Title: acnB – Aconitate hydratase B in Escherichia coli

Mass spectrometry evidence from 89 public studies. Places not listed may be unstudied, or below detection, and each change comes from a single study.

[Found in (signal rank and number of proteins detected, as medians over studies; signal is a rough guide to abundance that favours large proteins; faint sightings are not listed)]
cultured cells (Escherichia coli with Piromyces finnis): rank 5 of 1600 (1 study)
biofilm: rank 65 of 2100 (2 studies, 33 to 97)
cultured cells: rank 62 of 1600 (70 studies, middle half 26 to 120)
cultured cells (Escherichia coli with Escherichia virus T7): rank 84 of 2700 (1 study)
cultured cells (Escherichia coli with Escherichia phage hildybeyeler): rank 240 of 2400 (1 study)
adhered cells: rank 210 of 1000 (1 study)
cultured cells (Escherichia coli with Eggerthella lenta): rank 910 of 1300 (1 study)
SNU-C5 cells (Homo sapiens with Escherichia coli): rank 3500 of 9100 (1 study)

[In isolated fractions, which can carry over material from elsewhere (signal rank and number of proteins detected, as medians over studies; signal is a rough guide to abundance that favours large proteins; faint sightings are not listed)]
cultured cells, Tris-soluble fraction: rank 16 of 830 (1 study)
culture medium (Escherichia phage lambda with Escherichia coli): rank 39 of 1500 (1 study)
cultured cells, inclusion bodies: rank 47 of 1100 (1 study)
cultured cells, OOPS interphase: rank 56 of 1100 (1 study)
cultured cells, membrane vesicles, gradient fraction 11: rank 84 of 1900 (1 study)
cultured cells, membrane vesicles, gradient fraction 8: rank 88 of 2000 (1 study)
cultured cells, protein aggregates: rank 99 of 2400 (1 study)
cultured cells, membrane vesicles: rank 89 of 1500 (1 study)
colony biofilm, outer membrane and extracellular matrix: rank 57 of 610 (1 study)
cultured cells, membrane vesicles, gradient fraction 7: rank 120 of 2000 (1 study)
cultured cells, membrane vesicles, gradient fraction 10: rank 96 of 1100 (1 study)
cultured cells, soluble fraction: rank 140 of 2100 (1 study)
cultured cells, membrane vesicles, gradient fraction 6: rank 160 of 2000 (1 study)
cultured cells, soluble high molecular weight fraction: rank 170 of 1800 (1 study)
cultured cells, membranes: rank 190 of 1600 (2 studies, 170 to 200)
cultured cells, membrane vesicles, gradient fraction 5: rank 210 of 2000 (1 study)
cultured cells, outer membrane: rank 100 of 400 (1 study)
cultured cells, insoluble fraction: rank 200 of 1500 (4 studies, 28 to 430)
cultured cells, 20S particles: rank 190 of 1100 (1 study)
cultured cells, membrane vesicles, gradient fraction 4: rank 250 of 2000 (1 study)
cultured cells, membrane vesicles, gradient fraction 3: rank 260 of 1600 (1 study)
cultured cells, 30S ribosomal particles: rank 220 of 1000 (1 study)
cultured cells, 40S particles: rank 290 of 1000 (1 study)

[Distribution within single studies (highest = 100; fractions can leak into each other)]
fractions of cultured cells: membrane vesicles, gradient fraction 8 100, membrane vesicles 91, membrane vesicles, gradient fraction 11 90, membrane vesicles, gradient fraction 7 80, down to membrane vesicles, gradient fraction 3 48
fractions of cultured cells: Tris-soluble fraction 100, Tris/Triton X-100-soluble fraction 4, Tris/SDS-soluble fraction 1

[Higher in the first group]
Escherichia coli MG1655 cells grown in LB; dnaKJ deletion vs wild type: 1.9-fold (n=2)
Escherichia coli MG1655 cells grown in LB; dnaKJ and lon deletion vs wild type: 2-fold (n=2)
Escherichia coli BW25113 cultures carrying the pMW118 vector; ssrA deletion vs wild type, both with pMW118 vector: 1.8-fold (n=3)
uropathogenic Escherichia coli CFT073 cells grown in MOPS glucose minimal medium; aerobic vs anaerobic growth, wild type: 4.9-fold (n=3)
Escherichia coli K-12 MG1655 cells grown in MOPS glucose minimal medium; aerobic vs anaerobic growth, wild type: 3.9-fold (n=3)
Escherichia coli K-12 DH5α cells grown in M9LB medium; exponential phase vs lag phase: 2-fold (n=3)
OOPS interphase (protein-RNA adducts) from UV-cross-linked Escherichia coli K-12 DH5α cells grown in M9LB medium; exponential phase vs lag phase: 1.4-fold (n=3)
Escherichia coli K-12 MG1655 cells grown in Gutnick minimal medium and nitrogen-starved for 24 h; hfq deletion vs wild type: 1.6-fold (n=3)
Escherichia coli K-12 MG1655 cultures in minimal medium; 0.45 mM glyphosate from start (chronic) vs vehicle control: 3-fold (n=3)
Escherichia coli K-12 MG1655 cultures in minimal medium; 0.95 mM glyphosate from start (chronic) vs vehicle control: 6.8-fold (n=3)
Escherichia coli K-12 MG1655 cultures in minimal medium; 0.95 mM glyphosate added at 4 h (acute) vs vehicle control: 2.5-fold (n=3)
Escherichia coli BLR(DE3) cells grown in Luria Bertani broth; stationary phase (22 h) vs exponential phase (3 h): 3-fold (n=5)
human SNU-C5 colorectal cancer cells; EPEC-0 infection (2 h) vs uninfected: 4.9-fold (n=2)
human SNU-C5 colorectal cancer cells; EPEC-1 infection (2 h) vs uninfected: 25-fold (n=2)
human SNU-C5 colorectal cancer cells; EPEC-2 infection (2 h) vs uninfected: 18-fold (n=2)
human SNU-C5 colorectal cancer cells; EPEC-1 TirAA infection (2 h) vs uninfected: 27-fold (n=2)

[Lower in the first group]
Escherichia coli K-12 cells; editing-deficient IleRS vs wild-type IleRS, both with clpB deletion and norvaline added: 2.5-fold (n=4)
Escherichia coli K-12 cells; valine added vs no addition, editing-deficient IleRS with clpB deletion: 1.7-fold (n=4)
Escherichia coli K-12 cells; norvaline added vs no addition, editing-deficient IleRS with clpB deletion: 2.2-fold (n=4)
Escherichia coli K-12 cells; valine added vs no addition, editing-deficient IleRS: 1.6-fold (n=4)
Escherichia coli K-12 cells; norvaline added vs no addition, editing-deficient IleRS: 1.8-fold (n=4)
Escherichia coli W3110 Δrha cells carrying a rhamnose-inducible expression vector, grown in LB; periplasmic hGH production (Hbp signal peptide) vs empty vector: 1.5-fold (n=3)
Escherichia coli W3110 Δrha cells carrying a rhamnose-inducible expression vector, grown in LB; periplasmic hGH production (OmpA signal peptide) vs empty vector: 1.5-fold (n=3)
Escherichia coli K12 cells recovered from titanium discs after 24 h; nanopillar surface NW-850-5 vs smooth titanium control surface: 1.6-fold (n=3)
uropathogenic Escherichia coli CFT073 cells grown in MOPS glucose minimal medium; fur deletion vs wild type, anaerobic growth: 1.6-fold (n=3)
Escherichia coli K-12 MG1655 cells grown in MOPS glucose minimal medium; fur deletion vs wild type, anaerobic growth: 3-fold (n=3)
Escherichia coli K-12 MG1655 cells grown in MOPS glucose minimal medium; fur deletion vs wild type, aerobic growth: 3.2-fold (n=3)
Escherichia coli K-12 cells growing in LB; 90 min outgrowth vs stationary phase (0 min): 2.6-fold (n=2)
Escherichia coli K-12 DH5α cells grown in M9LB medium; early stationary phase vs exponential phase: 2.3-fold (n=3)
OOPS interphase (protein-RNA adducts) from UV-cross-linked Escherichia coli K-12 DH5α cells grown in M9LB medium; early stationary phase vs exponential phase: 1.9-fold (n=3)
Escherichia coli ATCC 25922 grown to early stationary phase in Mueller-Hinton broth; nitroxoline-resistant mutant M1 vs wild type: 1.6-fold (n=4)
Escherichia coli ATCC 25922 grown to early stationary phase in Mueller-Hinton broth; nitroxoline-resistant mutant M10 vs wild type: 2-fold (n=4)
Escherichia coli BW25113 cells grown anaerobically in LB with nitrate; tusA deletion vs wild type: 2-fold (n=3)
Escherichia coli BW25113 cells grown anaerobically in LB with nitrate; mnmA deletion vs wild type: 1.8-fold (n=3)
Escherichia coli BW25113 cells grown anaerobically in LB with nitrate; 2,2'-dipyridyl (iron chelation) vs no chelator, in tusA deletion: 1.5-fold (n=3)
formatotrophic engineered Escherichia coli strains carrying a mevalonate pathway plasmid, grown on formate and glucose; K4M-derived strains (cnFDH) vs K4e parent (psFDH), during mevalonate production: 1.7-fold (n=4)
engineered formatotrophic Escherichia coli K4 strains carrying the mevalonate pathway plasmid; K4M* strain vs K4e parental strain, during mevalonate production: 1.9-fold (n=4)
engineered formatotrophic Escherichia coli K4 strains carrying the mevalonate pathway plasmid; evolved K4Me1 vs K4e parental strain, during mevalonate production: 1.9-fold (n=4)
engineered fermentation-deficient Escherichia coli CM15 strain expressing the rBOX fatty-alcohol pathway, grown on glucose in M9 medium; evolved clones after 18 rounds of adaptive evolution vs starting unevolved strain: 1.6-fold (n=3)
Escherichia coli K-12 MG1655 cells in late stationary phase LB culture; tsp deletion vs wild type: 1.6-fold (n=3)

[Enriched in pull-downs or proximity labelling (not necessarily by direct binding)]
probe-labelled proteins enriched from live Escherichia coli K12 ΔpdxJ cells; PL10 probe enrichment vs DMSO: 2.8-fold (n=3)

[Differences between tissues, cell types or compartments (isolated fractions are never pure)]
Escherichia coli K-12 MG1655 cells grown in LB to early stationary phase; Tris/Triton X-100-soluble fraction vs Tris-soluble fraction: 17-fold lower (n=3)
Escherichia coli K-12 MG1655 cells grown in LB to early stationary phase; Tris/SDS-soluble fraction vs Tris-soluble fraction: 67-fold lower (n=3)